**RPL32B, Large ribosomal subunit protein eL32y, Arabidopsis thaliana**

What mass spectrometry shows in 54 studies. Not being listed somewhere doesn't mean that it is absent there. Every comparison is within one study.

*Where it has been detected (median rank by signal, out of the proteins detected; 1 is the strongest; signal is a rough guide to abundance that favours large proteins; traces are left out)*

* mature pollen; no. 170 of 3700 (1 study)
* embryo; no. 160 of 1900 (1 study)
* rosette; no. 570 of 3100 (4 studies, 350 to 960)
* root; no. 780 of 5700 (6 studies, 450 to 1400)
* seed; no. 920 of 7800 (1 study)
* whole plant; no. 970 of 4600 (5 studies, 390 to 1500)
* cultured cells; no. 980 of 3500 (3 studies, 730 to 1400)
* seedling; no. 1100 of 3900 (16 studies, middle half 740 to 1300)
* seedling (Arabidopsis thaliana with Actinacidiphila bryophytorum); no. 900 of 2400 (1 study)
* cell suspension culture; no. 1300 of 4800 (1 study)
* seedling (Arabidopsis thaliana with Actinacidiphila cocklensis); no. 950 of 2400 (1 study)
* shoot; no. 1400 of 4400 (5 studies, 630 to 2200)
* dry seed; no. 1300 of 2800 (1 study)
* leaf; no. 1500 of 3500 (4 studies, 980 to 2500)

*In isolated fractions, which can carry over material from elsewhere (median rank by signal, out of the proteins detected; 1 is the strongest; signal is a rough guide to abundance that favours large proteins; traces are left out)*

* seed, monosomes; no. 71 of 6300 (1 study)
* seed, polysomes; no. 150 of 5300 (1 study)
* root, plasma membrane; no. 490 of 4800 (1 study)
* leaf, membranes; no. 520 of 2600 (1 study)
* cultured cells, clathrin-coated vesicles; no. 660 of 3400 (1 study)

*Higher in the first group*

* 48 h vs 26 h after imbibition — seeds of Arabidopsis thaliana Col-0 — 3.7x (n=3)
* heat acclimation (37 °C, 4.5 h) vs control 22 °C, rof1 rof2 double mutant — rof1 rof2 double mutant Arabidopsis thaliana seedlings — quantified only in double heat (n=3)
* 48 h phosphate resupply vs continued phosphate starvation — shoots of Arabidopsis thaliana seedlings — 2.2x (n=4)

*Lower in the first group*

* Cvi-0 vs Col-0, imbibed seeds, polysomal fraction — seeds of Arabidopsis thaliana accession Cvi-0 vs seeds of Arabidopsis thaliana accession Col-0 — 5.4x (n=3)
* 150 mM NaCl for 2 days vs untreated, in Col-0 — seedlings of Arabidopsis thaliana Col-0 — 3.8x (n=3)

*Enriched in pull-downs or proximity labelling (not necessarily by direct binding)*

* SPL-GFP anti-GFP pull-down vs input — anti-GFP pull-downs from nuclear extracts of induced inflorescences of Arabidopsis thaliana pSPL:SPL-GFP pAP1:AP1-GR ap1 cal plants at 9 days after induction vs nuclear extracts of induced inflorescences of Arabidopsis thaliana pSPL:SPL-GFP pAP1:AP1-GR ap1 cal plants at 9 days after induction — 4.2x (n=4)
* RPL18 pull-down vs Col-0 control — immunoprecipitates from total extracts of Arabidopsis thaliana seedlings — quantified only in RPL18 IP (n=2)
* RPL18 pull-down vs Col-0 control — immunoprecipitates from mitochondria-enriched fractions of Arabidopsis thaliana seedlings — quantified only in RPL18 IP (n=2)
* TML-GFP pull-down vs Col-0 control pull-down — anti-GFP pull-downs from 5-day-old Arabidopsis thaliana seedlings — 2x (n=3)
* ERC1-TurboID pull-down vs TurboID alone — streptavidin pull-downs of biotinylated proteins from Arabidopsis thaliana seedlings expressing TurboID — 3.6x (n=3)
* TurboID-ROP6 pull-down vs TurboID-YFP alone, both IAA-treated — streptavidin pull-downs from 7-day-old Arabidopsis thaliana seedlings expressing TurboID-Venus-ROP6 vs streptavidin pull-downs from 7-day-old Arabidopsis thaliana seedlings expressing TurboID-YFP — 2.7x (n=3)